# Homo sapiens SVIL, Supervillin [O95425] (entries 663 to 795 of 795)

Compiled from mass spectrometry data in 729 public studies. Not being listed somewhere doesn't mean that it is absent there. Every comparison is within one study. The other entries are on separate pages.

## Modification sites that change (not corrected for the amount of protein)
S1322 phosphorylation (O95425): human retinal pigment epithelial cells; USP7 inhibitor (4 h) vs untreated: 1.6-fold higher (n=2)
S1390 phosphorylation (O95425): human cardiac myocytes (HCM) in culture; 10% serum (10 min) vs untreated: 2.2-fold lower (n=4)
S1422 phosphorylation (O95425): human cardiac myocytes (HCM) in culture; 10% serum (10 min) vs untreated: 1.5-fold lower (n=4)
S1422 phosphorylation (O95425): human HaCaT cells; 10% serum (10 min) vs untreated: 1.8-fold lower (n=4)
S1422 phosphorylation (O95425): left ventricle myocardium of adult humans; advanced heart failure vs non-failing control: 2-fold higher (n=8)
S1422 phosphorylation (O95425): human ML-1 cells; 10% serum (10 min) vs untreated: 1.7-fold lower (n=4)
S1425 phosphorylation (O95425): human cardiac myocytes (HCM) in culture; 10% serum (10 min) vs untreated: 2-fold lower (n=4)
S1717 phosphorylation (O95425): human cardiac myocytes (HCM) in culture; 10% serum (10 min) vs untreated: 20-fold higher (n=4)
S1795 phosphorylation (O95425): human cardiac myocytes (HCM) in culture; 10% serum (10 min) vs untreated: 2.2-fold higher (n=4)
S221 phosphorylation (O95425): human BL-2 Burkitt lymphoma cells; 30 min anti-IgM stimulation vs unstimulated, both with DMSO solvent: 1.7-fold higher (n=2)
S221 phosphorylation (O95425): human HaCaT cells; 10% serum (10 min) vs untreated: 1.7-fold higher (n=4)
S221 phosphorylation (O95425): human MCF-7 breast cancer cells; FGF4 (1 h) vs untreated: 1.9-fold higher (n=3)
S221 phosphorylation (O95425): human retinal pigment epithelial cells; okadaic acid vs untreated: 1.5-fold lower (n=3)
S221 phosphorylation (O95425): human RPE-1 retinal pigment epithelial cells; kinase-dead DYRK1A(K188R)-SFB vs wild-type DYRK1A-SFB overexpression: 1.4-fold lower (n=4)
S221 phosphorylation (O95425): human pluripotent stem cells differentiating into cerebral organoids; 4 days vs 0 min of differentiation: 1.6-fold higher (n=4)
S221 phosphorylation (O95425): human pluripotent stem cells differentiating into cerebral organoids; 8 days vs 0 min of differentiation: 2.3-fold higher (n=4)
S238 phosphorylation (O95425): human 59M ovarian cancer cells; CT45 siRNA vs control siRNA, untreated: 1.5-fold higher (n=4)
S238 phosphorylation (O95425): human ACHN kidney cancer cells with RICTOR shRNA vs human ACHN kidney cancer cells with scrambled shRNA; RICTOR shRNA vs scrambled shRNA, both not irradiated: 30-fold lower (n=4)
S238 phosphorylation (O95425): human ACHN kidney cancer cells with scrambled shRNA; 24 h after ionizing irradiation vs not irradiated, scrambled shRNA: 2.7-fold lower (n=4)
S238 phosphorylation (O95425): human foreskin fibroblast HFF-1 cells; monkeypox virus infection (24 h) vs mock: 1.6-fold lower (n=5)
S238 phosphorylation (O95425): human MIA PaCa-2 cells; 10% serum (10 min) vs untreated: 4.6-fold lower (n=4)
S238 phosphorylation (O95425): human OVCAR5 ovarian cancer cells; cisplatin for 24 h vs untreated, V5-CT45 cells: 2-fold higher (n=4)
S238 phosphorylation (O95425): human pancreatic ductal adenocarcinoma cells; copanlisib (24 h) vs vehicle control (24 h): 1.9-fold lower (n=3)
S238 phosphorylation (O95425): human pancreatic ductal adenocarcinoma cells; copanlisib plus subasumstat (24 h) vs vehicle control (24 h): 1.9-fold lower (n=3)
S238 phosphorylation (O95425): human retinal pigment epithelial cells; okadaic acid vs untreated: 2.3-fold higher (n=3)
S238 phosphorylation (O95425): human RPE1 epithelial cells; DYRK1B-SFB overexpression (doxycycline, 36 h) vs DYRK1B control line: 2-fold lower (n=2)
S245 phosphorylation (O95425): washed blood platelets from healthy adult volunteers; CRP-XL (10 µg/ml, 5 min) vs resting: 1.6-fold lower (n=5)
S245 phosphorylation (O95425): human NCI-H358 lung cancer cells; MRTX1257 (72 h) vs DMSO: 1.5-fold higher (n=4)
S245 phosphorylation (O95425): human Jurkat T cells; activation for 15 min vs unstimulated: 1.8-fold higher (n=3)
S245 phosphorylation (O95425): human Jurkat T cells; activation for 6 h vs unstimulated: 2.8-fold higher (n=3)
S245 phosphorylation (O95425): human MM.1S multiple myeloma cells; z-VAD-FMK added to carfilzomib vs carfilzomib alone: 2.1-fold higher (n=3)
S245 phosphorylation (O95425): differentiated human SGBS adipocytes at day 12 vs human SGBS preadipocytes; differentiated adipocytes (solvent) vs preadipocytes: 7.5-fold higher (n=4)
S245 phosphorylation (O95425): human pluripotent stem cells differentiating into cerebral organoids; 4 days vs 0 min of differentiation: 2-fold higher (n=4)
S245 phosphorylation (O95425): human pluripotent stem cells differentiating into cerebral organoids; 8 days vs 0 min of differentiation: 3.2-fold higher (n=4)
S253 phosphorylation (O95425): human OVCAR5 ovarian cancer cells; cisplatin for 24 h vs untreated, V5-CT45 cells: quantified only in CT45 untreated (n=4)
S259 phosphorylation (O95425): human cardiac myocytes (HCM) in culture; 10% serum (10 min) vs untreated: 2.3-fold higher (n=4)
S259 phosphorylation (O95425): human HaCaT cells; 10% serum (10 min) vs untreated: 2-fold higher (n=4)
S261 phosphorylation (O95425): human 5637 bladder cancer cells; hypoxia and glucose deprivation vs normoxia and glucose-replete: 2.6-fold lower (n=3)
S261 phosphorylation (O95425): human 59M ovarian cancer cells; CT45 siRNA vs control siRNA, carboplatin: 2.6-fold higher (n=4)
S261 phosphorylation (O95425): human OVCAR5 ovarian cancer cells; cisplatin for 24 h vs untreated, V5 control cells: 2.5-fold higher (n=4)
S263 phosphorylation (O95425): human ML-1 cells; 10% serum (10 min) vs untreated: 110-fold higher (n=4)
S263 phosphorylation (O95425): human retinal pigment epithelial cells; okadaic acid vs untreated: 1.4-fold lower (n=3)
S270 phosphorylation (O95425): left ventricle myocardium of adult humans; advanced heart failure vs non-failing control: 2.1-fold higher (n=8)
S270 phosphorylation (O95425): primary human monocyte-derived macrophages differentiated in vitro from blood CD14+ monocytes; M2a (M-CSF, then IL-4 and IL-13) vs M1 (GM-CSF, then LPS and IFN-γ): 10-fold lower (n=4)
S270 phosphorylation (O95425): human OVCAR5 ovarian cancer cells; cisplatin for 24 h vs untreated, V5-CT45 cells: 2.8-fold higher (n=4)
S270 phosphorylation (O95425): human retinal pigment epithelial cells; okadaic acid vs untreated: 1.3-fold lower (n=3)
S270 phosphorylation (O95425): human RPE1 epithelial cells; DYRK1B-SFB overexpression (doxycycline, 36 h) vs DYRK1B control line: 1.4-fold lower (n=2)
S270 phosphorylation (O95425): human pluripotent stem cells differentiating into cerebral organoids; 8 days vs 0 min of differentiation: 1.6-fold lower (n=4)
S296 phosphorylation (O95425): human cardiac myocytes (HCM) in culture; 10% serum (10 min) vs untreated: 2.3-fold lower (n=4)
S319 phosphorylation (O95425): human cardiac myocytes (HCM) in culture; 10% serum (10 min) vs untreated: 1.9-fold lower (n=4)
S319 phosphorylation (O95425): left ventricle myocardium of adult humans; advanced heart failure vs non-failing control: 2.2-fold lower (n=8)
S319 phosphorylation (O95425): human RPE1 epithelial cells; DYRK1B-SFB overexpression (doxycycline, 36 h) vs DYRK1B control line: 1.3-fold higher (n=2)
S319 phosphorylation (O95425): human RPE-1 retinal pigment epithelial cells; DYRK1A(WT)-SFB overexpression vs parental: 7.6-fold higher (n=4)
S319 phosphorylation (O95425): human RPE-1 retinal pigment epithelial cells; kinase-dead DYRK1A(K188R)-SFB vs wild-type DYRK1A-SFB overexpression: 6.6-fold lower (n=4)
S467 phosphorylation (O95425): human RPE1 epithelial cells; DYRK1B-SFB overexpression (doxycycline, 36 h) vs DYRK1B control line: 2.5-fold lower (n=2)
S50 phosphorylation (O95425): human BT-474 cells; 10% serum (10 min) vs untreated: 1.6-fold higher (n=4)
S50 phosphorylation (O95425): human DLD-1 cells; 10% serum (10 min) vs untreated: 1.5-fold lower (n=4)
S50 phosphorylation (O95425): human NCI-H358 lung cancer cells; MRTX1257 (72 h) vs DMSO: 1.4-fold higher (n=4)
S50 phosphorylation (O95425): human HaCaT cells; 10% serum (10 min) vs untreated: 1.7-fold lower (n=4)
S50 phosphorylation (O95425): human MIA PaCa-2 cells; 10% serum (10 min) vs untreated: 2.4-fold lower (n=4)
S50 phosphorylation (O95425): human retinal pigment epithelial cells; USP7 inhibitor (4 h) vs untreated: 1.5-fold higher (n=2)
S50 phosphorylation (O95425): human retinal pigment epithelial cells; okadaic acid vs untreated: 2-fold higher (n=3)
S50 phosphorylation (O95425): human RPE-1 retinal pigment epithelial cells; DYRK1A(WT)-SFB overexpression vs parental: 1.3-fold lower (n=4)
S547 phosphorylation (O95425): human HaCaT cells; 10% serum (10 min) vs untreated: 5-fold higher (n=4)
S547 phosphorylation (O95425): human PANC-1 pancreatic carcinoma cells; vvDD-IL2 vaccinia virus infection vs mock: 1.6-fold higher (n=4)
S549 phosphorylation (O95425): human cardiac myocytes (HCM) in culture; 10% serum (10 min) vs untreated: 1.6-fold lower (n=4)
S549 phosphorylation (O95425): human NCI-H358 lung cancer cells; MRTX1257 (24 h) vs DMSO: 1.6-fold higher (n=4)
S549 phosphorylation (O95425): human HaCaT cells; 10% serum (10 min) vs untreated: 1.6-fold lower (n=4)
S549 phosphorylation (O95425): human RPE-1 retinal pigment epithelial cells; DYRK1A(WT)-SFB overexpression vs parental: 1.5-fold higher (n=4)
S56 phosphorylation (O95425): human cardiac myocytes (HCM) in culture; 10% serum (10 min) vs untreated: 5.5-fold higher (n=4)
S56 phosphorylation (O95425): human HaCaT cells; 10% serum (10 min) vs untreated: 3.9-fold higher (n=4)
S620 phosphorylation (O95425): human cardiac myocytes (HCM) in culture; 10% serum (10 min) vs untreated: 2.2-fold higher (n=4)
S63 phosphorylation (O95425): human RPE-1 retinal pigment epithelial cells; kinase-dead DYRK1A(K188R)-SFB vs wild-type DYRK1A-SFB overexpression: 1.5-fold lower (n=4)
S66 phosphorylation (O95425): human cardiac organoids derived from pluripotent stem cells in culture; mavacamten vs DMSO control: quantified only in Mavacamten (n=4)
S673 phosphorylation (O95425): human NCI-H358 lung cancer cells; MRTX1257 (24 h) vs DMSO: 1.4-fold lower (n=4)
S673 phosphorylation (O95425): human NCI-H358 lung cancer cells; MRTX1257 (72 h) vs DMSO: 1.4-fold higher (n=4)
S707 phosphorylation (O95425): human BL-2 Burkitt lymphoma cells; 30 min anti-IgM stimulation vs unstimulated, both with DMSO solvent: 2.8-fold lower (n=2)
S707 phosphorylation (O95425): human BT-474 cells; 10% serum (10 min) vs untreated: 1.6-fold lower (n=4)
S707 phosphorylation (O95425): human OVCAR5 ovarian cancer cells; cisplatin for 24 h vs untreated, V5 control cells: 1.6-fold lower (n=4)
S707 phosphorylation (O95425): human OVCAR5 ovarian cancer cells; cisplatin for 24 h vs untreated, V5-CT45 cells: 1.9-fold lower (n=4)
S707 phosphorylation (O95425): human OVCAR-8 ovarian cancer cells; brigatinib (2.5 µM, 24 h) vs untreated: 3.3-fold lower (n=3)
S707 phosphorylation (O95425): human PANC-1 pancreatic carcinoma cells; vvDD-IL2 vaccinia virus infection vs mock: 1.4-fold lower (n=4)
S707 phosphorylation (O95425): human RPE1 epithelial cells; DYRK1B-SFB overexpression (doxycycline, 36 h) vs DYRK1B control line: 1.3-fold higher (n=2)
S707 phosphorylation (O95425): human RPE-1 retinal pigment epithelial cells; kinase-dead DYRK1A(K188R)-SFB vs wild-type DYRK1A-SFB overexpression: 1.4-fold lower (n=4)
S707 phosphorylation (O95425): differentiated human SGBS adipocytes at day 12; 2 µM rosiglitazone vs solvent control: 6.8-fold higher (n=4)
S707 phosphorylation (O95425): human pluripotent stem cells differentiating into cerebral organoids; 8 days vs 0 min of differentiation: 2.5-fold higher (n=4)
S707 phosphorylation (O95425): human SW837 colorectal cancer cells; MRTX1257 (24 h) vs DMSO: 1.4-fold lower (n=4)
S707 phosphorylation (O95425): human SW837 colorectal cancer cells; MRTX1257 (72 h) vs DMSO: 2.5-fold lower (n=4)
S769 phosphorylation (O95425): left ventricle myocardium of adult humans; advanced heart failure vs non-failing control: 2-fold higher (n=8)
S769 phosphorylation (O95425): human pluripotent stem cells differentiating into cerebral organoids; 8 days vs 0 min of differentiation: 5.3-fold higher (n=4)
S826 phosphorylation (O95425): human cardiac myocytes (HCM) in culture; 10% serum (10 min) vs untreated: 11-fold higher (n=4)
S914 phosphorylation (O95425): human BT-474 cells; 10% serum (10 min) vs untreated: 2.5-fold lower (n=4)
S914 phosphorylation (O95425): human HaCaT cells; 10% serum (10 min) vs untreated: 1.9-fold higher (n=4)
S914 phosphorylation (O95425): human retinal pigment epithelial cells; USP7 inhibitor (2 h) vs untreated: 1.3-fold higher (n=3)
S920 phosphorylation (O95425): human BL-2 Burkitt lymphoma cells; 30 min anti-IgM stimulation vs unstimulated, both with DMSO solvent: 1.5-fold lower (n=2)
S920 phosphorylation (O95425): human MIA PaCa-2 pancreatic cancer cells; MRTX1257 (24 h) vs DMSO: 1.7-fold lower (n=4)
S920 phosphorylation (O95425): human PANC-1 pancreatic carcinoma cells; vvDD-IL2 vaccinia virus infection vs mock: 1.8-fold lower (n=4)
S920 phosphorylation (O95425): human pancreatic ductal adenocarcinoma cells; copanlisib (24 h) vs vehicle control (24 h): 1.7-fold lower (n=3)
S920 phosphorylation (O95425): human pancreatic ductal adenocarcinoma cells; copanlisib plus subasumstat (24 h) vs vehicle control (24 h): 1.7-fold lower (n=3)
S920 phosphorylation (O95425): human RPE1 epithelial cells; DYRK1B-SFB overexpression (doxycycline, 36 h) vs DYRK1B control line: 1.7-fold lower (n=2)
S920 phosphorylation (O95425): human RPE-1 retinal pigment epithelial cells; kinase-dead DYRK1A(K188R)-SFB vs wild-type DYRK1A-SFB overexpression: 1.4-fold lower (n=4)
S928 phosphorylation (O95425): human cardiac myocytes (HCM) in culture; 10% serum (10 min) vs untreated: 2.8-fold higher (n=4)
S928 phosphorylation (O95425): human HaCaT cells; 10% serum (10 min) vs untreated: 9.7-fold higher (n=4)
S928 phosphorylation (O95425): human ML-1 cells; 10% serum (10 min) vs untreated: 10-fold higher (n=4)
S961 phosphorylation (O95425): human retinal pigment epithelial cells; USP7 inhibitor (2 h) vs untreated: 2.1-fold lower (n=3)
S961 phosphorylation (O95425): human retinal pigment epithelial cells; USP7 inhibitor (4 h) vs untreated: 1.5-fold lower (n=2)
S968 phosphorylation (O95425): human A549 cells; HBSS starvation (1 h) vs fed DMEM: 2.6-fold higher (n=6)
S968 phosphorylation (O95425): washed blood platelets from healthy adult volunteers; CRP-XL (10 µg/ml, 5 min) vs resting: 2.2-fold higher (n=5)
S968 phosphorylation (O95425): human cardiac myocytes (HCM) in culture; 10% serum (10 min) vs untreated: 1.8-fold higher (n=4)
S968 phosphorylation (O95425): human DLD-1 cells; 10% serum (10 min) vs untreated: 1.6-fold higher (n=4)
S968 phosphorylation (O95425): human HaCaT cells; 10% serum (10 min) vs untreated: 1.7-fold higher (n=4)
S968 phosphorylation (O95425): human PANC-1 pancreatic carcinoma cells; vvDD-IL2 vaccinia virus infection vs mock: 1.4-fold lower (n=4)
T1227 phosphorylation (O95425): human RPE1 epithelial cells; DYRK1B-SFB overexpression (doxycycline, 36 h) vs DYRK1B control line: 1.6-fold higher (n=2)
T240 phosphorylation (O95425): human retinal pigment epithelial cells; okadaic acid vs untreated: 1.8-fold higher (n=3)
T240 phosphorylation (O95425): human pluripotent stem cells differentiating into cerebral organoids; 4 days vs 0 min of differentiation: 2-fold higher (n=4)
T240 phosphorylation (O95425): human pluripotent stem cells differentiating into cerebral organoids; 8 days vs 0 min of differentiation: 2.6-fold higher (n=4)
T384 phosphorylation (O95425): human cardiac myocytes (HCM) in culture; 10% serum (10 min) vs untreated: 60-fold higher (n=4)
T545 phosphorylation (O95425): human cardiac myocytes (HCM) in culture; 10% serum (10 min) vs untreated: 19-fold higher (n=4)
T657 phosphorylation (O95425): differentiated human SGBS adipocytes at day 12; 2 µM rosiglitazone vs solvent control: 6-fold higher (n=4)
T677 phosphorylation (O95425): human HaCaT cells; 10% serum (10 min) vs untreated: 4-fold lower (n=4)
T677 phosphorylation (O95425): human MIA PaCa-2 pancreatic cancer cells; MRTX1257 (24 h) vs DMSO: 1.4-fold lower (n=4)
T677 phosphorylation (O95425): human PANC-1 pancreatic carcinoma cells; vvDD-IL2 vaccinia virus infection vs mock: 1.8-fold lower (n=4)
T852 phosphorylation (O95425): human 59M ovarian cancer cells; CT45 siRNA vs control siRNA, carboplatin: 1.9-fold lower (n=4)
T852 phosphorylation (O95425): human PANC-1 pancreatic carcinoma cells; vvDD-IL2 vaccinia virus infection vs mock: 3.1-fold lower (n=4)
T852 phosphorylation (O95425): human RPE-1 retinal pigment epithelial cells; kinase-dead DYRK1A(K188R)-SFB vs wild-type DYRK1A-SFB overexpression: 1.5-fold lower (n=4)
T852 phosphorylation (O95425): differentiated human SGBS adipocytes at day 12; 2 µM rosiglitazone vs solvent control: 3.7-fold higher (n=4)
T852 phosphorylation (O95425): differentiated human SGBS adipocytes at day 12 vs human SGBS preadipocytes; differentiated adipocytes (solvent) vs preadipocytes: 6.7-fold higher (n=4)
T852 phosphorylation (O95425): human pluripotent stem cells differentiating into cerebral organoids; 4 days vs 0 min of differentiation: 2.1-fold higher (n=4)
T852 phosphorylation (O95425): human pluripotent stem cells differentiating into cerebral organoids; 8 days vs 0 min of differentiation: 3.6-fold higher (n=4)
T852 phosphorylation (O95425): human U251 glioblastoma cells carrying doxycycline-inducible shRNA; DYRK1A knockdown (doxycycline 72 h) vs same cells without doxycycline: 6.2-fold lower (n=4)
T852 phosphorylation (O95425): human U251 glioblastoma cells carrying doxycycline-inducible shRNA; DYRK1A shRNA vs scramble control, both with doxycycline for 72 h: 5.1-fold lower (n=4)
T907 phosphorylation (O95425): human DLD-1 cells; 10% serum (10 min) vs untreated: 14-fold higher (n=4)
Y966 phosphorylation (O95425): washed blood platelets from healthy adult volunteers; CRP-XL (10 µg/ml, 5 min) vs resting: 1.3-fold higher (n=5)